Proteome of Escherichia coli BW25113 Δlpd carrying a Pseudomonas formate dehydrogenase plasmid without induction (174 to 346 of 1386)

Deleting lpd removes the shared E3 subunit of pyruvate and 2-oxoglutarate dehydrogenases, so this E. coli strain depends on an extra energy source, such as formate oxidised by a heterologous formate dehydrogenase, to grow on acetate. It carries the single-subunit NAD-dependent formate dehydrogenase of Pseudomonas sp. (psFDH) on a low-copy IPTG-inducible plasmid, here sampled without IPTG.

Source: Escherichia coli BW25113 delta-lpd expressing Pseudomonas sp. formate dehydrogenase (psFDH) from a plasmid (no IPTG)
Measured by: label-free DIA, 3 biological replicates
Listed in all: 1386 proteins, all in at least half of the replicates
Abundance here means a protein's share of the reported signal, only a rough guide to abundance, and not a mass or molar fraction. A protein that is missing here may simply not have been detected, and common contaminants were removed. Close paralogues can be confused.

serC (Phosphoserine aminotransferase) [AELLYGVIDNSDFYR2]: 0.12%; secA (Protein translocase subunit SecA) [NELLDVSDVSETINSIR2]: 0.12%; tpx (Thiol peroxidase) [SQTVHFQGNPVTVANSIPQAGSK3]: 0.12%; slyB (Outer membrane lipoprotein SlyB) [TQGVELEIR2]: 0.12%; lon (Lon protease) [VLVEGLQR2]: 0.12%; hupB (DNA-binding protein HU-beta) [ALDAIIASVTESLK2]: 0.12%; ydcS (Putative ABC transporter periplasmic-binding protein YdcS) [LDIIAWPGYIER2]: 0.12%; potF (Putrescine-binding periplasmic protein) [AVLGENAPVDSWDLILKPENLEK3]: 0.11%; yajQ (UPF0234 protein YajQ) [PSFDIVSEVDLQEAR2]: 0.11%; pepD (Cytosol non-specific dipeptidase) [LIDFNGGTLR2]: 0.11%; guaA (GMP synthase [glutamine-hydrolyzing]) [IGLELGLPYDMLYR2]: 0.11%; rpsH (30S ribosomal protein S8) [SMQDPIADMLTR2]: 0.11%; yqjD (Uncharacterized protein YqjD) [SLSDTLEEVLSSSGEK2]: 0.11%; rho (Transcription termination factor Rho) [DVIILLDSITR2]: 0.11%; rpsM (30S ribosomal protein S13) [FVVEGDLR2]: 0.11%; deoB (Phosphopentomutase) [DVAGYAAGLELFDR2]: 0.11%; guaB (Inosine-5'-monophosphate dehydrogenase) [LNIPMLSAAMDTVTEAR2]: 0.11%; purL (Phosphoribosylformylglycinamidine synthase) [ELIPGSELWPR2]: 0.11%.
lysC (Lysine-sensitive aspartokinase 3) [SADIVLSDANVR2]: 0.11%; leuS (Leucine--tRNA ligase) [ITVPVDATEEQVR2]: 0.11%; fkpA (FKBP-type peptidyl-prolyl cis-trans isomerase FkpA) [LVIPPELAYGK2]: 0.11%; udp (Uridine phosphorylase) [AGMVAGVIVNR2]: 0.11%; pheS (Phenylalanine--tRNA ligase alpha subunit) [LAAETIDVSLPGR2]: 0.11%; gmhA (Phosphoheptose isomerase) [MAGTADIEIR2]: 0.11%; minD (Septum site-determining protein MinD) [LVGVIPEDQSVLR2]: 0.11%; rplC (50S ribosomal protein L3) [VTVQSLDVVR2]: 0.11%; metG (Methionine--tRNA ligase) [SAYPDPQALIGR2]: 0.11%; tabA (Toxin-antitoxin biofilm protein TabA) [MIIGNIHNLQPWLPQELR3]: 0.11%; dacC (D-alanyl-D-alanine carboxypeptidase DacC) [FFETVTPIKPDATFVTQR3]: 0.1%; rplO (50S ribosomal protein L15) [VILAGEVTTPVTVR2]: 0.1%; mreB (Rod shape-determining protein MreB) [GMVLTGGGALLR2]: 0.1%; rplY (50S ribosomal protein L25) [MFTINAEVR2]: 0.1%; acnB (Aconitate hydratase 2) [IPLIIGR2]: 0.1%; purC (Phosphoribosylaminoimidazole-succinocarboxamide synthase) [QSLGGLIEAYEAVAR2]: 0.1%; dapD (2,3,4,5-tetrahydropyridine-2,6-dicarboxylate N-succinyltransferase) [EAVNQVIALLDSGALR2]: 0.1%; ridA (Enamine/imine deaminase) [TGEVPADVAAQAR2]: 0.1%.
gltI (Glutamate/aspartate periplasmic-binding protein) [LIPITSQNR2]: 0.1%; metB (Cystathionine gamma-synthase) [LVLVESPSNPLLR2]: 0.1%; hdhA (7-alpha-hydroxysteroid dehydrogenase) [VNGIAPGAILTDALK2]: 0.1%; thrS (Threonine--tRNA ligase) [PVITLPDGSQR2]: 0.099%; pfkA (6-phosphofructokinase isozyme 1) [IGVLTSGGDAPGMNAAIR2]: 0.098%; glmS (Glutamine--fructose-6-phosphate aminotransferase [isomerizing]) [FIFLEEGDIAEITR2]: 0.097%; sthA (Soluble pyridine nucleotide transhydrogenase) [GEATAHLIEDIPTGIYTIPEISSVGK3]: 0.097%; potD (Spermidine/putrescine-binding periplasmic protein) [EGGIFWMDSLAIPANAK2]: 0.097%; hslU (ATP-dependent protease ATPase subunit HslU) [ILDVLIPPAK2]: 0.097%; lrp (Leucine-responsive regulatory protein) [LLGETLLR2]: 0.096%; uspE (Universal stress protein E) [LEAVIFTPTDWHLLR3]: 0.096%; uspG (Universal stress protein G) [HANLPVLVVR2]: 0.095%; gatA (Galactitol-specific phosphotransferase enzyme IIA component) [SGISFVDR2]: 0.094%; slp (Outer membrane protein slp) [SFVAVHNQPGLYVGQQAR3]: 0.094%; ybjP (Uncharacterized lipoprotein YbjP) [ELLTNDPFSSR2]: 0.094%; pal (Peptidoglycan-associated lipoprotein) [GTPEYNISLGER2]: 0.093%; ydfG (NADP-dependent 3-hydroxy acid dehydrogenase YdfG) [LQELKDELGDNLYIAQLDVR3]: 0.093%; deoD (Purine nucleoside phosphorylase DeoD-type) [YIAETFLEDAR2]: 0.093%.
nuoC (NADH-quinone oxidoreductase subunit C/D) [FGPDAFTVQATR2]: 0.093%; metK (S-adenosylmethionine synthase) [VPSEQLTLLVR2]: 0.093%; gltX (Glutamate--tRNA ligase) [DDGYLPEALLNYLVR2]: 0.093%; rplK (50S ribosomal protein L11) [GLPIPVVITVYADR2]: 0.092%; yggE (Uncharacterized protein YggE) [AGLNEIR2]: 0.091%; rplM (50S ribosomal protein L13) [LATELAR2]: 0.09%; ihfB (Integration host factor subunit beta) [EMLEHMASTLAQGER3]: 0.09%; hisS (Histidine--tRNA ligase) [DALVAFLEQHK3]: 0.09%; agp (Glucose-1-phosphatase) [LQLTDSYQLLEK2]: 0.09%; ndk (Nucleoside diphosphate kinase) [DLLGATNPANALAGTLR2]: 0.089%; cspE (Cold shock-like protein CspE) [GFGFITPEDGSK2]: 0.088%; fadB (Fatty acid oxidation complex subunit alpha) [MPLVEIIR2]: 0.088%; glnA (Glutamine synthetase) [GGYFPVPPVDSAQDIR2]: 0.088%; ybaY (Uncharacterized lipoprotein YbaY) [LVFITDTVQPVINQGGTK2]: 0.085%; ackA (Acetate kinase) [EGTRPAVVIPTNEELVIAQDASR3]: 0.085%; ycaC (Uncharacterized protein YcaC) [AQFPDTPYIAR2]: 0.085%; ytfQ (ABC transporter periplasmic-binding protein YtfQ) [DAEIPVFLLDR2]: 0.085%; yjbJ (UPF0337 protein YjbJ) [LTDDDMTIIEGK2]: 0.085%.
rpoD (RNA polymerase sigma factor RpoD) [EMGTVELLTR2]: 0.085%; deoC (Deoxyribose-phosphate aldolase) [YLAIADELFGADWADAR2]: 0.084%; slyD (FKBP-type peptidyl-prolyl cis-trans isomerase SlyD) [FNVEVVAIR2]: 0.082%; pyrI (Aspartate carbamoyltransferase regulatory chain) [ITIGLNLPSGEMGR2]: 0.082%; dkgA (2,5-diketo-D-gluconic acid reductase A) [LIDETGVTPVINQIELHPLMQQR3]: 0.082%; glmM (Phosphoglucosamine mutase) [AVTAEVEAALGNR2]: 0.082%; pepB (Peptidase B) [AVDLISNVAGDR2]: 0.081%; ydbC (Putative oxidoreductase YdbC) [NLGLDVLDVVNLR2]: 0.08%; rpsK (30S ribosomal protein S11) [QGNALGWATAGGSGFR2]: 0.08%; uspF (Universal stress protein F) [TILVPIDISDSELTQR2]: 0.079%; galU (UTP--glucose-1-phosphate uridylyltransferase) [ADVAPSNLAIVGR2]: 0.079%; qorA (Quinone oxidoreductase 1) [AIGINFIDTYIR2]: 0.079%; ybeL (Uncharacterized protein YbeL) [ESLWQELADITDK2]: 0.079%; ppiB (Peptidyl-prolyl cis-trans isomerase B) [VINGFMIQGGGFEPGMK2]: 0.079%; trxA (Thioredoxin-1) [LNIDQNPGTAPK2]: 0.078%; rplP (50S ribosomal protein L16) [VLYEMDGVPEELAR2]: 0.078%; yahO (Uncharacterized protein YahO) [GADVLVLTSGQTDNK2]: 0.078%; cysJ (Sulfite reductase) [APVAAPSQSVATGAVNEIHTSPYSK3]: 0.077%.
ahpF (Alkyl hydroperoxide reductase subunit F) [LIPAAVEGGLHQIETASGAVLK3]: 0.077%; tktA (Transketolase 1) [QDGPTALILSR2]: 0.077%; dcp (Peptidyl-dipeptidase dcp) [VTSVFFAMTAAHTNDELQR3]: 0.076%; zwf (Glucose-6-phosphate 1-dehydrogenase) [LLPSLYQLEK2]: 0.076%; thrA (Bifunctional aspartokinase/homoserine dehydrogenase 1) [LAIISVVGDGMR2]: 0.076%; hdeB (Acid stress chaperone HdeB) [GGDTVTLNETDLTQIPK2]: 0.076%; metC (Cystathionine beta-lyase MetC) [VAEWLAEHPQVAR3]: 0.076%; ynhG (Probable L,D-transpeptidase YnhG) [IPNPTWTPTAGIR2]: 0.076%; gstA (Glutathione S-transferase GstA) [QLLAPVNSISR2]: 0.076%; nadE (NH(3)-dependent NAD(+) synthetase) [EAGIELSDFVR2]: 0.075%; luxS (S-ribosylhomocysteine lyase) [PLLDSFTVDHTR3]: 0.075%; gyrA (DNA gyrase subunit A) [ITAILPVTEFEEGVK2]: 0.075%; rplS (50S ribosomal protein L19) [LQAFEGVVIAIR2]: 0.075%; recA (Protein RecA) [IVEIYGPESSGK2]: 0.074%; panC (Pantothenate synthetase) [MLIIETLPLLR2]: 0.074%; fumA (Fumarate hydratase class I, aerobic) [VAPEALTLLAR2]: 0.073%; galF (UTP--glucose-1-phosphate uridylyltransferase) [IVEFIEKPDQPQTLDSDIMAVGR3]: 0.073%; gyrB (DNA gyrase subunit B) [GLLEEDAFIER2]: 0.073%.
msyB (Acidic protein MsyB) [TMYATLEEAIDAAR2]: 0.072%; tolB (Protein TolB) [LAYVTFESGR2]: 0.072%; rplR (50S ribosomal protein L18) [VQALADAAR2]: 0.072%; pepA (Cytosol aminopeptidase) [ISDGYISALLR2]: 0.072%; otsA (Alpha,alpha-trehalose-phosphate synthase) [LDLVQFQR2]: 0.072%; accA (Acetyl-coenzyme A carboxylase carboxyl transferase subunit alpha) [LIDSIIPEPLGGAHR3]: 0.072%; aspA (Aspartate ammonia-lyase) [LVDAINQLR2]: 0.072%; pgl (6-phosphogluconolactonase) [TLWVPALK2]: 0.071%; lepA (Elongation factor 4) [GYASLDYNFK2]: 0.071%; rraA (Regulator of ribonuclease activity A) [VLVVDGGGSVR2]: 0.071%; cysI (Sulfite reductase) [VATTDEEPILGQTYLPR2]: 0.071%; prlC (Oligopeptidase A) [LVAVVPSPSWGR2]: 0.071%; metL (Bifunctional aspartokinase/homoserine dehydrogenase 2) [TLQPVSGSEIDLQLR2]: 0.07%; tyrA (T-protein) [AEAEALGVPPDLIEDVLR2]: 0.07%; greA (Transcription elongation factor GreA) [QNLISVNSPIAR2]: 0.069%; glgC (Glucose-1-phosphate adenylyltransferase) [ANLDLASVVPELDMYDR2]: 0.069%; glnS (Glutamine--tRNA ligase) [QVPFSGEIWIDR2]: 0.069%; sodB (Superoxide dismutase) [SFELPALPYAK2]: 0.069%.
purB (Adenylosuccinate lyase) [NLGVGIGYALIAYQSTLK2]: 0.068%; sodC (Superoxide dismutase) [ATDAVIAPR2]: 0.067%; pgm (Phosphoglucomutase) [IGEYYNLNLTIVNDQVDQTFR3]: 0.067%; gdhA (NADP-specific glutamate dehydrogenase) [EVMTTLWPFLEQNPK2]: 0.067%; glgA (Glycogen synthase) [IWSPETDLLLASR2]: 0.067%; metH (Methionine synthase) [QAVAYLEPFIEASK2]: 0.066%; yibT (Uncharacterized protein YibT) [AVDFMASSQAFR2]: 0.066%; dapB (4-hydroxy-tetrahydrodipicolinate reductase) [VPGTIGFATVR2]: 0.066%; fadL (Long-chain fatty acid transport protein) [TGIAFDDSPVPAQNR2]: 0.066%; mlaC (Probable phospholipid-binding protein MlaC) [QNEWGTLLR2]: 0.066%; prr (Gamma-aminobutyraldehyde dehydrogenase) [DMSLYGLEDYTVVR2]: 0.066%; glgB (1,4-alpha-glucan branching enzyme GlgB) [LLFMGNEFAQGR2]: 0.066%; rpsP (30S ribosomal protein S16) [IAHWVGQGATISDR2]: 0.066%; nusG (Transcription termination/antitermination protein NusG) [TLFEPGEMVR2]: 0.066%; adhP (Alcohol dehydrogenase, propanol-preferring) [VVAVGLPPESMSLDIPR2]: 0.065%; artI (Putative ABC transporter arginine-binding protein 2) [IDGVFGDTAVVTEWLK2]: 0.065%; ppiD (Peptidyl-prolyl cis-trans isomerase D) [LIDEALLDQYAR2]: 0.064%; ftsZ (Cell division protein FtsZ) [EPDYLDIPAFLR2]: 0.064%.
rpsR (30S ribosomal protein S18) [YLSLLPYTDR2]: 0.064%; curA (NADPH-dependent curcumin reductase) [VFDAVLPLLNTSAR2]: 0.064%; kdsA (2-dehydro-3-deoxyphosphooctonate aldolase) [KPQFVSPGQMGNIVDK3]: 0.064%; infC (Translation initiation factor IF-3) [LTGLEGEQLGIVSLR2]: 0.064%; pyrC (Dihydroorotase) [FIESVMEPLR2]: 0.064%; dld (D-lactate dehydrogenase) [GPAYTEMSLFAR2]: 0.064%; maeA (NAD-dependent malic enzyme) [ILGLGDQGIGGMGIPIGK2]: 0.063%; treA (Periplasmic trehalase) [WDSLLPLPEPYVVPGGR2]: 0.063%; sseA (3-mercaptopyruvate sulfurtransferase) [VSILGGGLAGWQR2]: 0.063%; atpF (ATP synthase subunit b) [QVAILAVAGAEK2]: 0.063%; raiA (Ribosome-associated inhibitor A) [QMEITPAIR2]: 0.062%; thrC (Threonine synthase) [FIAATNVNDTVPR2]: 0.062%; polA (DNA polymerase I) [YPGVLEYMER2]: 0.062%; yfhM (Uncharacterized lipoprotein YfhM) [AVGVLHLPLGDENR3]: 0.061%; mdoG (Glucans biosynthesis protein G) [GLAIDTALPSGEEFPR2]: 0.061%; yhcB (Inner membrane protein YhcB) [SSSSLLPELSAEANPFR2]: 0.061%; pfkB (6-phosphofructokinase isozyme 2) [LTQLISAAQK2]: 0.061%; dsbA (Thiol:disulfide interchange protein DsbA) [VTVPLFEGVQK2]: 0.061%.
yhjG (Uncharacterized protein YhjG) [IGGMLALR2]: 0.06%; surA (Chaperone SurA) [IQELPGIFAQALSTAK2]: 0.06%; proA (Gamma-glutamyl phosphate reductase) [NIADSFLPALSK2]: 0.06%; eda (KHG/KDPG aldolase) [ALQAIAGPFSQVR2]: 0.06%; ffh (Signal recognition particle protein) [MALLEADVALPVVR2]: 0.059%; ymdB (O-acetyl-ADP-ribose deacetylase) [AVVHTVGPVWR3]: 0.059%; yajO (Uncharacterized oxidoreductase YajO) [LTGVSEELGATR2]: 0.059%; rpsS (30S ribosomal protein S19) [LGEFAPTR2]: 0.059%; yfcH (Epimerase family protein YfcH) [TGVVLAPDGGILGK2]: 0.058%; fabH (3-oxoacyl-[acyl-carrier-protein] synthase 3) [SQLDWLVPHQANLR2]: 0.058%; purR (HTH-type transcriptional repressor PurR) [YFTPALTTIHQPK3]: 0.058%.